**Eicosanoid release by cPLA2α-knockout mouse dermal fibroblasts expressing a ceramide-1-phosphate-binding mutant of cPLA2α**

Fibroblasts from cPLA2α knockout mice were infected with a virus carrying a mutant cPLA2α that cannot bind ceramide-1-phosphate, or with a control virus. The cells were then scratch-wounded in serum-free medium, and the eicosanoids in the medium were measured. Ceramide-1-phosphate normally binds and activates cPLA2α, and the mutant is the same form carried by the knock-in mice.

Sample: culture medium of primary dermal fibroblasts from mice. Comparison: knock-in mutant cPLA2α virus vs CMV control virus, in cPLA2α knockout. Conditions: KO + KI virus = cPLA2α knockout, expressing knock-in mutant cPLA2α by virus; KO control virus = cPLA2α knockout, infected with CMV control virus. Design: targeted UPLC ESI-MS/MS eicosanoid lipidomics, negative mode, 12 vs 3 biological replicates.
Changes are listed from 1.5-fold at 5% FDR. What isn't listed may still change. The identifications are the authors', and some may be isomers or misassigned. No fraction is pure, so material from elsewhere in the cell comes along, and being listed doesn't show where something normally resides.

Of 14 compounds tested, 8 were higher and 2 lower in “KO + KI virus” than in “KO control virus”.

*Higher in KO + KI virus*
name,fold change,consistent replicates
12-HETE,14-fold,12/12
TXB2,8.9-fold,12/12
5-HETE,6.3-fold,12/12
"8,9-DiHETrE",4.9-fold,12/12
"14,15-DiHETrE",3.7-fold,12/12
"11,12-DiHETrE",3.5-fold,12/12
15-HETE,2.7-fold,12/12
"14,15-EET",2.6-fold,12/12

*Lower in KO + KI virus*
metabolite,fold change,consistent replicates
6-Keto-prostaglandin F1alpha,3.8-fold,12/12
20-HETE,1.8-fold,12/12

The mutant enzyme raises 12-HETE most (13.9-fold), followed by thromboxane B2 and 5-HETE. The dihydroxy EET products, 15-HETE and 14,15-EET also rise. 6-keto-PGF1α is lower than in knockout cells, although it is already near trace levels in both, so the mutant does not restore prostacyclin output.